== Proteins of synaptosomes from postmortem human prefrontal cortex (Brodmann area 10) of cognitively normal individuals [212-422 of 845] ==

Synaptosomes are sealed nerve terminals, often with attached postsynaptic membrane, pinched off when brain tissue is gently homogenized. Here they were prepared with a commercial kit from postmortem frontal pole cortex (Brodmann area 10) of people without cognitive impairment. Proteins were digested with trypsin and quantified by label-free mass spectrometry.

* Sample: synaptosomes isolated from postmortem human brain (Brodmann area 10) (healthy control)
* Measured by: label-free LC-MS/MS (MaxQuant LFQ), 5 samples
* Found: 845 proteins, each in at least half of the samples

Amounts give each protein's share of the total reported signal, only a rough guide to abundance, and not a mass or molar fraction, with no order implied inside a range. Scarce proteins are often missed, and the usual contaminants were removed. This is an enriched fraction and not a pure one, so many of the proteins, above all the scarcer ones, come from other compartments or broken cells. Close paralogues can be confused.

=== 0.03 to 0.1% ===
* AARS1 [usual location: cytoplasm and nucleus]
* ABAT [usual location: mitochondrion]
* ABR [usual location: cell projection and dendritic spine]
* ACOT7
* ACTR3 [usual location: cytoplasm and cytoskeleton]
* ADD1 [usual location: cytoplasm and cytoskeleton]
* ADD2 [usual location: cytoplasm and cytoskeleton]
* ADD3 [usual location: cytoplasm and cytoskeleton]
* AHCYL1 [usual location: endoplasmic reticulum and cytoplasm]
* AK4 [usual location: mitochondrion]
* AKAP12 [usual location: cytoplasm and cell cortex]
* ALDH2 [usual location: mitochondrion]
* ALDH7A1 [usual location: cytoplasm and cytosol]
* AP2A1 [usual location: cell membrane and membrane]
* AP2A2 [usual location: cell membrane and membrane]
* AP2M1 [usual location: cell membrane and membrane]
* AP3B2 [usual location: cytoplasmic vesicle and clathrin-coated vesicle membrane]
* ARHGAP1 [usual location: cytoplasm]
* ARL6IP5 [usual location: endoplasmic reticulum and cell membrane]
* ARL8B [usual location: late endosome membrane and lysosome]
* ARPC5L [usual location: cytoplasm and cytoskeleton]
* ATP5F1C [usual location: mitochondrion]
* ATP6V1C1 [usual location: cytoplasmic vesicle and secretory vesicle]
* ATP6V1D [usual location: membrane and cytoplasmic vesicle]
* BCAN [usual location: secreted and extracellular space]
* BSN [usual location: cytoplasm and presynaptic active zone]
* CACNA2D1 [usual location: membrane and cell membrane]
* CACYBP [usual location: nucleus and cytoplasm]
* CALR [usual location: endoplasmic reticulum and cytoplasm]
* CAMK2D [usual location: cell membrane and sarcolemma]
* CAMK2G [usual location: sarcoplasmic reticulum membrane]
* CAND1 [usual location: cytoplasm and nucleus]
* CANX [usual location: endoplasmic reticulum and mitochondrion]
* CAP1 [usual location: cell membrane]
* CAPZA1 [usual location: cytoplasm and cytoskeleton]
* CAPZA2
* CCT2 [usual location: cytoplasm]
* CCT3 [usual location: cytoplasm]
* CCT6A [usual location: cytoplasm]
* CCT7 [usual location: cytoplasm]
* CCT8 [usual location: cytoplasm and cytoskeleton]
* CD47 [usual location: cell membrane]
* CDH2 [usual location: cell membrane and sarcolemma]
* CHCHD3 [usual location: mitochondrion and cytoplasm]
* CLTB [usual location: cytoplasmic vesicle membrane and membrane]
* CMPK1 [usual location: nucleus and cytoplasm]
* CNDP2 [usual location: cytoplasm]
* CNRIP1
* CNTNAP1 [usual location: membrane and cell junction]
* CORO1A [usual location: cytoplasm and cytoskeleton]
* COX4I1 [usual location: mitochondrion]
* COX5A [usual location: mitochondrion]
* COX5B [usual location: mitochondrion]
* CRYM [usual location: cytoplasm]
* CRYZ [usual location: cytoplasm]
* CSRP1 [usual location: nucleus]
* CTNNA2 [usual location: cell membrane and cytoplasm]
* CTNNB1 [usual location: cytoplasm and nucleus]
* CTSD
* CTTN [usual location: cytoplasm and cytoskeleton]
* CYCS [usual location: mitochondrion]
* CYFIP2 [usual location: cytoplasm and nucleus]
* DBN1 [usual location: cytoplasm and cell projection]
* DCLK1
* DCTN1 [usual location: cytoplasm and cytoskeleton]
* DCTN2 [usual location: cytoplasm and cytoskeleton]
* DDAH1
* DMXL2 [usual location: cytoplasmic vesicle and secretory vesicle]
* DNAJC6 [usual location: cytoplasmic vesicle and clathrin-coated vesicle]
* DNM1L [usual location: cytoplasm and cytosol]
* DNM3 [usual location: cytoplasm and cytoskeleton]
* DPYSL3 [usual location: cytoplasm and cell projection]
* DPYSL4 [usual location: cytoplasm]
* DPYSL5 [usual location: cytoplasm]
* DYNC1I1 [usual location: cytoplasm and chromosome]
* DYNLRB1 [usual location: cytoplasm and cytoskeleton]
* EEF1A2 [usual location: endoplasmic reticulum]
* EIF4H [usual location: cytoplasm and perinuclear region]
* EPB41L2 [usual location: cytoplasm and cytoskeleton]
* EZR [usual location: apical cell membrane and cell projection]
* FAIM2 [usual location: cell membrane and membrane raft]
* FARSA [usual location: cytoplasm]
* FH [usual location: mitochondrion and cytoplasm]
* FKBP8 [usual location: mitochondrion]
* FXYD6 [usual location: cell membrane]
* GJA1 [usual location: cell membrane and cell junction]
* GLS [usual location: mitochondrion and cytoplasm]
* GNAI1 [usual location: nucleus and cytoplasm]
* GNAI2 [usual location: cytoplasm and cytoskeleton]
* GNAS
* GNAZ [usual location: membrane]
* GNG3 [usual location: cell membrane]
* GPM6B
* GRHPR
* GSTP1 [usual location: cytoplasm and mitochondrion]
* H1-4 [usual location: nucleus and chromosome]
* HADH [usual location: mitochondrion]
* HADHA [usual location: mitochondrion]
* HADHB [usual location: mitochondrion and endoplasmic reticulum]
* HIGD1A [usual location: mitochondrion]
* HINT1 [usual location: cytoplasm and nucleus]
* HK1 [usual location: mitochondrion and cytoplasm]
* HMOX2 [usual location: microsome membrane and endoplasmic reticulum]
* HSD17B10 [usual location: mitochondrion]
* HSPA1B/HSPA1A [usual location: cytoplasm and cytoskeleton]
* HSPA5 [usual location: endoplasmic reticulum and melanosome]
* HSPB1 [usual location: cytoplasm and nucleus]
* IDH3A [usual location: mitochondrion]
* IDH3G [usual location: mitochondrion]
* KBTBD11
* KIF21A [usual location: cytoplasm and cytoskeleton]
* L1CAM [usual location: cell membrane and cell projection]
* MAP2K1 [usual location: cytoplasm and cytoskeleton]
* MAP4 [usual location: cytoplasm and cytoskeleton]
* MAP6 [usual location: cytoplasm and cytoskeleton]
* MAPK1 [usual location: cytoplasm and cytoskeleton]
* MAPRE2 [usual location: cytoplasm and cytoskeleton]
* MFF [usual location: mitochondrion and peroxisome]
* MTCH2 [usual location: mitochondrion]
* MYH9 [usual location: cytoplasm and cytoskeleton]
* MYL12A/MYL12B
* MYO5A
* MYPN/PALLD [usual location: cytoplasm and nucleus]
* NAP1L1 [usual location: nucleus and melanosome]
* NAPG [usual location: membrane and Golgi]
* NCAN [usual location: secreted]
* NCDN [usual location: cytoplasm and cytosol]
* NDRG1 [usual location: cytoplasm and cytosol]
* NDRG4 [usual location: cytoplasm and cytosol]
* NDUFA5 [usual location: mitochondrion]
* NDUFB6 [usual location: mitochondrion]
* NDUFB8 [usual location: mitochondrion]
* NDUFS2 [usual location: mitochondrion]
* NEDD8 [usual location: nucleus]
* NNT [usual location: mitochondrion]
* NRCAM [usual location: cell membrane and cell projection]
* OXCT1 [usual location: mitochondrion]
* PAFAH1B2 [usual location: cytoplasm]
* PARK7 [usual location: cell membrane and cytoplasm]
* PC [usual location: mitochondrion]
* PCMT1 [usual location: cytoplasm and cytosol]
* PDHA1 [usual location: mitochondrion]
* PDIA3 [usual location: endoplasmic reticulum and melanosome]
* PDXK [usual location: cytoplasm and cytosol]
* PFKL [usual location: cytoplasm]
* PGK1 [usual location: cytoplasm and cytosol]
* PHB1 [usual location: mitochondrion and nucleus]
* PHF24
* PHGDH
* PHPT1 [usual location: cytoplasm]
* PI4KA [usual location: cytoplasm and cell membrane]
* PIP4K2B [usual location: endoplasmic reticulum and cell membrane]
* PIP5K1C [usual location: cell membrane and endomembrane system]
* PLP1 [usual location: cell membrane and myelin membrane]
* PPP3CA [usual location: cytoplasm and cell membrane]
* PPT1 [usual location: lysosome and secreted]
* PRDX3 [usual location: mitochondrion and cytoplasm]
* PSD3 [usual location: cell membrane and cell projection]
* PURA [usual location: nucleus]
* RAB11A/RAB11B [usual location: cell membrane and endosome membrane]
* RAB1A [usual location: Golgi and endoplasmic reticulum]
* RAB2A [usual location: endoplasmic reticulum and melanosome]
* RAB3C [usual location: cell membrane]
* RAB6B [usual location: Golgi and endoplasmic reticulum]
* RAB7A [usual location: cytoplasmic vesicle and phagosome membrane]
* RALA [usual location: cell membrane and cleavage furrow]
* RAN [usual location: nucleus and cytoplasm]
* RAP1A [usual location: cell membrane and cytoplasm]
* RAP2A/RAP2C [usual location: midbody and cell projection]
* RHOA [usual location: cell membrane and cytoplasm]
* RHOG [usual location: cell membrane]
* RPL7 [usual location: cytoplasm]
* RPS15 [usual location: cytoplasm]
* RPS3 [usual location: cytoplasm and nucleus]
* RPS3A [usual location: cytoplasm and nucleus]
* RPSA2/RPSA [usual location: cell membrane and cytoplasm]
* RTCB [usual location: nucleus and cytoplasm]
* RTN3 [usual location: endoplasmic reticulum and Golgi]
* RUFY3 [usual location: cytoplasm and endomembrane system]
* SCARB2 [usual location: lysosome]
* SCCPDH
* SEPTIN2 [usual location: cytoplasm and cytoskeleton]
* SEPTIN5
* SH3GLB2 [usual location: cytoplasm]
* SIRPA [usual location: membrane]
* SLC25A22 [usual location: mitochondrion]
* SLC25A4 [usual location: mitochondrion and membrane]
* SLC4A4 [usual location: basolateral cell membrane and cell membrane]
* SOD1 [usual location: cytoplasm and nucleus]
* SPTBN2 [usual location: cytoplasm and cytoskeleton]
* SUCLA2 [usual location: mitochondrion]
* SYN3 [usual location: cytoplasmic vesicle and secretory vesicle]
* SYNJ1 [usual location: cytoplasm and perinuclear region]
* TCP1 [usual location: cytoplasm and cytosol]
* TOM1L2
* TPI1 [usual location: cytoplasm]
* TPM1 [usual location: cytoplasm and cytoskeleton]
* TPM4 [usual location: cytoplasm and cytoskeleton]
* TUBB6 [usual location: cytoplasm and cytoskeleton]
* UBA1 [usual location: cytoplasm and mitochondrion]
* UBE2N [usual location: nucleus and cytoplasm]
* UBXN6 [usual location: cytoplasm and cytosol]
* UQCRFS1/UQCRFS1P1 [usual location: mitochondrion]
* VAMP1 [usual location: cytoplasmic vesicle and secretory vesicle]
* VAPB [usual location: endoplasmic reticulum]
* VAT1L
* VBP1 [usual location: cytoplasm and nucleus]
* VCP [usual location: cytoplasm and cytosol]
* VIM [usual location: cytoplasm and cytoskeleton]
* VPS35 [usual location: cytoplasm and membrane]
* WDR1 [usual location: cytoplasm and cytoskeleton]